== Proteins co-purifying with endogenously V5-tagged BLTP3A from human A549 cells ==

BLTP3A (also called UHRF1BP1) is a rod-shaped bridge-like lipid transfer protein. It tethers VAMP7-positive vesicles to lysosomes through Rab7 and is recruited to damaged lysosomes by lipidated ATG8 proteins. A V5 epitope was inserted into the endogenous BLTP3A gene of A549 lung adenocarcinoma cells by CRISPR editing. Anti-V5 magnetic-bead pull-downs from these cells were compared with identical pull-downs from parental, untagged cells to separate specific partners from background binding.

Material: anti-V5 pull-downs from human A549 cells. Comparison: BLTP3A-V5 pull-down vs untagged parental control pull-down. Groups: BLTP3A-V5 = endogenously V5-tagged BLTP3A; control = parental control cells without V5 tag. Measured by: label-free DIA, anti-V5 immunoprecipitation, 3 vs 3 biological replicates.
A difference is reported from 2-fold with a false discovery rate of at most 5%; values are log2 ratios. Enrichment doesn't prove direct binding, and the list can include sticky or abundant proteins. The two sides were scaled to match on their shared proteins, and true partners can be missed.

Of 2197 proteins tested, 2 were enriched.

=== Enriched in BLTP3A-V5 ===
* Bridge-like lipid transfer protein family member 3A (BLTP3A)	+5.6, 3/3 agree, q=0.0002
* Melanophilin (MLPH)	+1.1, 3/3 agree, q=0.02

The bait itself dominates the enrichment, which confirms that the tagged protein was captured. Besides the bait, melanophilin is clearly enriched; it is a Rab27 effector that links organelles to myosin Va. Other vesicle or lysosome partners may have been too weakly or transiently bound to pass the test, and the tagged cells are a single edited clone compared with the parental line.